ztf-7 – Zinc finger protein ztf-7 in Caenorhabditis elegans

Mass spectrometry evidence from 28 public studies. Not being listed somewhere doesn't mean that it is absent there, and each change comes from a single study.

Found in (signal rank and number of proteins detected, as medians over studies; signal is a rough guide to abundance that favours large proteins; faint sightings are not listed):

L4 larva | no. 760 of 3800 (2 studies, 660 to 850)
larva | no. 710 of 3300 (1 study)
young adult | no. 920 of 5200 (2 studies, 880 to 950)
whole animal | no. 930 of 4700 (4 studies, 630 to 1000)
whole organism | no. 960 of 4100 (6 studies, 840 to 1500)
dauer larva | no. 840 of 3100 (1 study)
whole body | no. 1200 of 5100 (7 studies, 210 to 1500)
gonad | no. 990 of 2500 (1 study)
embryo | no. 870 of 1900 (1 study)
adult worm | no. 920 of 2100 (1 study)
intestine | no. 1000 of 2100 (1 study)
gravid adult | no. 1400 of 3400 (1 study)

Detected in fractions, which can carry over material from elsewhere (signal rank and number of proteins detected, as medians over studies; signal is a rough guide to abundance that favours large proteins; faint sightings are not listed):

L4 larva, mitochondria | no. 590 of 5900 (1 study)
whole-animal lysate, soluble fraction | no. 1100 of 4000 (1 study)

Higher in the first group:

added Sip1 vs no added chaperone — soluble fraction of lysate from non-synchronized hsp-17 deletion Caenorhabditis elegans heated at 37 °C — 1.8x (n=4)

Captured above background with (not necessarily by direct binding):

unmodified C RNA bait vs beads only — streptavidin bead pull-downs from gravid adult Caenorhabditis elegans lysate — 29x (n=3)
mitoUFD pull-down vs mitoGFP control pull-down — GFP-Trap pull-downs from mitochondrial fractions of Caenorhabditis elegans day 1 adults — quantified only in mitoUFD bait (n=4)
UV-crosslinked vs non-crosslinked oligo(dT) capture, wild type — oligo(dT) pull-downs from young adult wild-type Caenorhabditis elegans worms — 57x (n=2)
UV-crosslinked vs non-crosslinked oligo(dT) capture, vhl-1(ok161) mutant — oligo(dT) pull-downs from young adult vhl-1(ok161) mutant Caenorhabditis elegans worms — 13x (n=2)

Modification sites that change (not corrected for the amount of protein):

S172 phosphorylation (Q20448): daf-15 knockdown vs control — L1 larvae of Caenorhabditis elegans — 1.8x higher (n=10)
S83 phosphorylation (Q20448): daf-15 knockdown vs control — L1 larvae of Caenorhabditis elegans — 2.1x higher (n=10)